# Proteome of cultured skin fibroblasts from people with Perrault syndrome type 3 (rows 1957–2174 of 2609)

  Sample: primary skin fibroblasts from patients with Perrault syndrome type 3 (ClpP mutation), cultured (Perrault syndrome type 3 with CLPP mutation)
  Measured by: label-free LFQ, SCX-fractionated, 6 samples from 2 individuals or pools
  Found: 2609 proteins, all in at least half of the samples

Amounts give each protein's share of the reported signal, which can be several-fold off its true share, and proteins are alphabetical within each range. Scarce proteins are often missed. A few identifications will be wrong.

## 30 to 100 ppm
  ABCD1 ATP-binding cassette sub-family D member 1
  ACADSB Short/branched chain specific acyl-CoA dehydrogenase, mitochondrial
  ACBD5 Acyl-CoA-binding domain-containing protein 5
  AFAP1 Actin filament-associated protein 1
  AGL Glycogen debranching enzyme
  AIFM2 Ferroptosis suppressor protein 1
  AKAP13 A-kinase anchor protein 13
  AKT1 RAC-alpha serine/threonine-protein kinase
  ALG11 GDP-Man:Man(3)GlcNAc(2)-PP-Dol alpha-1,2-mannosyltransferase
  ANO6 Anoctamin-6
  ARFGEF2 Brefeldin A-inhibited guanine nucleotide-exchange protein 2
  ARHGEF7 Rho guanine nucleotide exchange factor 7
  ARL2 ADP-ribosylation factor-like protein 2
  ATG9A Autophagy-related protein 9A
  ATL2 Atlastin-2
  ATP11C Phospholipid-transporting ATPase IG
  ATP2C1 Calcium-transporting ATPase type 2C member 1
  CAMK1 Calcium/calmodulin-dependent protein kinase type 1
  CASTOR2 Cytosolic arginine sensor for mTORC1 subunit 2
  CC2D1A Coiled-coil and C2 domain-containing protein 1A
  CCPG1 Cell cycle progression protein 1
  CDC42BPA Serine/threonine-protein kinase MRCK alpha
  CDC42EP1 Cdc42 effector protein 1
  CDK11B/CDK11A Cyclin-dependent kinase 11B
  CDK5 Cyclin-dependent kinase 5
  CERT1 Ceramide transfer protein
  CLCC1 Chloride channel CLIC-like protein 1
  CLCN7 H(+)/Cl(-) exchange transporter 7
  CLUH Clustered mitochondria protein homolog
  CMBL Carboxymethylenebutenolidase homolog
  CNOT4 CCR4-NOT transcription complex subunit 4
  CNPY2 Protein canopy homolog 2
  COL16A1 Collagen alpha-1(XVI) chain
  COPS7A COP9 signalosome complex subunit 7a
  CRTAP Cartilage-associated protein
  CUL5 Cullin-5
  CYP20A1 Cytochrome P450 20A1
  DAPK3 Death-associated protein kinase 3
  DCAKD Dephospho-CoA kinase domain-containing protein
  DCP1A mRNA-decapping enzyme 1A
  DDR2 Discoidin domain-containing receptor 2
  DGKA Diacylglycerol kinase alpha
  DHX30 ATP-dependent RNA helicase DHX30
  DHX38 Pre-mRNA-splicing factor ATP-dependent RNA helicase PRP16
  DHX57 Putative ATP-dependent RNA helicase DHX57
  DIP2A Disco-interacting protein 2 homolog A
  DIS3 Exosome complex exonuclease RRP44
  DLGAP4 Disks large-associated protein 4
  EEF1E1 Eukaryotic translation elongation factor 1 epsilon-1
  EFTUD2 116 kDa U5 small nuclear ribonucleoprotein component
  EIF1AD Probable RNA-binding protein EIF1AD
  EIF2B1 Translation initiation factor eIF2B subunit alpha
  ELP1 Elongator complex protein 1
  EPM2AIP1 EPM2A-interacting protein 1
  ERC1 ELKS/Rab6-interacting/CAST family member 1
  FECH Ferrochelatase, mitochondrial
  FMR1 Fragile X messenger ribonucleoprotein 1
  FNTB Protein farnesyltransferase subunit beta
  GAPVD1 GTPase-activating protein and VPS9 domain-containing protein 1
  GBP2 Guanylate-binding protein 2
  GCLC Glutamate--cysteine ligase catalytic subunit
  GLT8D1 Glycosyltransferase 8 domain-containing protein 1
  GNA13 Guanine nucleotide-binding protein subunit alpha-13
  GNE Bifunctional UDP-N-acetylglucosamine 2-epimerase/N-acetylmannosamine kinase
  GOLGA4 Golgin subfamily A member 4
  GSK3A Glycogen synthase kinase-3 alpha
  GTF2A1 Transcription initiation factor IIA subunit 1
  HADH Hydroxyacyl-coenzyme A dehydrogenase, mitochondrial
  HIP1 Huntingtin-interacting protein 1
  HMOX1 Heme oxygenase 1
  HTT Huntingtin
  INPPL1 Phosphatidylinositol 3,4,5-trisphosphate 5-phosphatase 2
  JMY Junction-mediating and -regulatory protein
  KIF13A Kinesin-like protein KIF13A
  LARS2 Leucine--tRNA ligase, mitochondrial
  MAGED1 Melanoma-associated antigen D1
  MARK3 MAP/microtubule affinity-regulating kinase 3
  MCU Calcium uniporter protein, mitochondrial
  ME1 NADP-dependent malic enzyme
  MGAT2 Alpha-1,6-mannosyl-glycoprotein 2-beta-N-acetylglucosaminyltransferase
  MICAL3 [F-actin]-monooxygenase MICAL3
  MMS19 MMS19 nucleotide excision repair protein homolog
  MSH2 DNA mismatch repair protein Msh2
  MTCL1 Microtubule cross-linking factor 1
  NAPG Gamma-soluble NSF attachment protein
  NBAS NBAS subunit of NRZ tethering complex
  NDUFS4 NADH dehydrogenase [ubiquinone] iron-sulfur protein 4, mitochondrial
  NF1 Neurofibromin
  NUDT5 ADP-sugar pyrophosphatase
  NUP43 Nucleoporin Nup43
  OTUD6B Deubiquitinase OTUD6B
  PDCL3 Phosducin-like protein 3
  PDGFRA Platelet-derived growth factor receptor alpha
  PEAK1 Inactive tyrosine-protein kinase PEAK1
  PEX14 Peroxisomal membrane protein PEX14
  PIK3R4 Phosphoinositide 3-kinase regulatory subunit 4
  PLCG1 1-phosphatidylinositol 4,5-bisphosphate phosphodiesterase gamma-1
  PLPBP Pyridoxal phosphate homeostasis protein
  POLDIP3 Polymerase delta-interacting protein 3
  PPA1 Inorganic pyrophosphatase
  PPAT Amidophosphoribosyltransferase
  PPP1R12C Protein phosphatase 1 regulatory subunit 12C
  PPP1R8 Nuclear inhibitor of protein phosphatase 1
  PPP2R5D Serine/threonine-protein phosphatase 2A 56 kDa regulatory subunit delta isoform
  PREPL Prolyl endopeptidase-like
  PRKD1 Serine/threonine-protein kinase D1
  PRKRA Interferon-inducible double-stranded RNA-dependent protein kinase activator A
  PRPS2 Ribose-phosphate pyrophosphokinase 2
  PSME3 Proteasome activator complex subunit 3
  PTGES2 Prostaglandin E synthase 2
  PTK2 Focal adhesion kinase 1
  PTPA Serine/threonine-protein phosphatase 2A activator
  PUM1 Pumilio homolog 1
  PXK PX domain-containing protein kinase-like protein
  RAB8B Ras-related protein Rab-8B
  RABEP2 Rab GTPase-binding effector protein 2
  RASA1 Ras GTPase-activating protein 1
  RASAL2 Ras GTPase-activating protein nGAP
  RBCK1 RanBP-type and C3HC4-type zinc finger-containing protein 1
  RCC2 Protein RCC2
  RILPL1 RILP-like protein 1
  RNF20 E3 ubiquitin-protein ligase BRE1A
  RPTOR Regulatory-associated protein of mTOR
  RRM1 Ribonucleoside-diphosphate reductase large subunit
  SBF2 Myotubularin-related protein 13
  SCLY Selenocysteine lyase
  SF3B2 Splicing factor 3B subunit 2
  SH3PXD2A SH3 and PX domain-containing protein 2A
  SHC1 SHC-transforming protein 1
  SKIC3 Superkiller complex protein 3
  SNW1 SNW domain-containing protein 1
  SNX21 Sorting nexin-21
  SNX29 Sorting nexin-29
  SNX7 Sorting nexin-7
  SPATS2 Spermatogenesis-associated serine-rich protein 2
  SPATS2L SPATS2-like protein
  SPNS1 Protein spinster homolog 1
  SSH1 Protein phosphatase Slingshot homolog 1
  STAMBP STAM-binding protein
  STK25 Serine/threonine-protein kinase 25
  SYNE1 Nesprin-1
  SYNJ2 Synaptojanin-2
  TACC1 Transforming acidic coiled-coil-containing protein 1
  TAP1 Antigen peptide transporter 1
  TBC1D2B TBC1 domain family member 2B
  TBCC Tubulin-specific chaperone C
  TCERG1 Transcription elongation regulator 1
  TCF25 Ribosome quality control complex subunit TCF25
  TCP11L1 T-complex protein 11-like protein 1
  TFE3 Transcription factor E3
  TIMM50 Mitochondrial import inner membrane translocase subunit TIM50
  TP53RK EKC/KEOPS complex subunit TP53RK
  TPR Nucleoprotein TPR
  TRAPPC11 Trafficking protein particle complex subunit 11
  TRIM56 E3 ubiquitin-protein ligase TRIM56
  TRIP11 Thyroid receptor-interacting protein 11
  TRIP12 E3 ubiquitin-protein ligase TRIP12
  TSC22D4 TSC22 domain family protein 4
  TUBGCP3 Gamma-tubulin complex component 3
  UGGT2 UDP-glucose:glycoprotein glucosyltransferase 2
  USP8 Ubiquitin carboxyl-terminal hydrolase 8
  VPS33A Vacuolar protein sorting-associated protein 33A
  VPS37A Vacuolar protein sorting-associated protein 37A
  WDR11 WD repeat-containing protein 11
  XRN1 5'-3' exoribonuclease 1
  YAP1 Transcriptional coactivator YAP1
  ZW10 Centromere/kinetochore protein zw10 homolog

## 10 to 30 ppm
  ADISSP Adipose-secreted signaling protein
  AFG2A ATPase family gene 2 protein homolog A
  ARHGAP12 Rho GTPase-activating protein 12
  ASAP2 Arf-GAP with SH3 domain, ANK repeat and PH domain-containing protein 2
  ASPSCR1 Tether containing UBX domain for GLUT4
  CAMSAP2 Calmodulin-regulated spectrin-associated protein 2
  CCDC124 Coiled-coil domain-containing protein 124
  CDK1 Cyclin-dependent kinase 1
  COG6 Conserved oligomeric Golgi complex subunit 6
  DAP3 Small ribosomal subunit protein mS29
  DTX3L E3 ubiquitin-protein ligase DTX3L
  FAM20B Glycosaminoglycan xylosylkinase
  FILIP1L Filamin A-interacting protein 1-like
  FNDC3A Fibronectin type-III domain-containing protein 3A
  GET4 Golgi to ER traffic protein 4 homolog
  GRPEL1 GrpE protein homolog 1, mitochondrial
  HOMER3 Homer protein homolog 3
  IPO4 Importin-4
  IRF2BPL Probable E3 ubiquitin-protein ligase IRF2BPL
  KCTD9 BTB/POZ domain-containing protein KCTD9
  KIF1C Kinesin-like protein KIF1C
  KIF3B Kinesin-like protein KIF3B
  LSG1 Large subunit GTPase 1 homolog
  MRTFB Myocardin-related transcription factor B
  OSBPL9 Oxysterol-binding protein-related protein 9
  PAF1 RNA polymerase II-associated factor 1 homolog
  PAK1 Serine/threonine-protein kinase PAK 1
  PALS2 Protein PALS2
  PCCA Propionyl-CoA carboxylase alpha chain, mitochondrial
  PDHX Pyruvate dehydrogenase protein X component, mitochondrial
  PIK3C3 Phosphatidylinositol 3-kinase catalytic subunit type 3
  PRKCD Protein kinase C delta type
  PUS7 Pseudouridylate synthase 7 homolog
  PYM1 Partner of Y14 and mago
  RABGAP1L Rab GTPase-activating protein 1-like
  SART3 Spliceosome associated factor 3, U4/U6 recycling protein
  SF3A1 Splicing factor 3A subunit 1
  SH3GLB2 Endophilin-B2
  SLFN5 Schlafen family member 5
  SNF8 Vacuolar-sorting protein SNF8
  SRPK2 SRSF protein kinase 2
  SYNRG Synergin gamma
  TGM2 Protein-glutamine gamma-glutamyltransferase 2
  TIA1 Cytotoxic granule associated RNA binding protein TIA1
  TJP2 Tight junction protein 2
  TTC1 Tetratricopeptide repeat protein 1
  UBE4A Ubiquitin conjugation factor E4 A
  URI1 Unconventional prefoldin RPB5 interactor 1
  VPS51 Vacuolar protein sorting-associated protein 51 homolog
  VPS53 Vacuolar protein sorting-associated protein 53 homolog
  WASHC2C WASH complex subunit 2C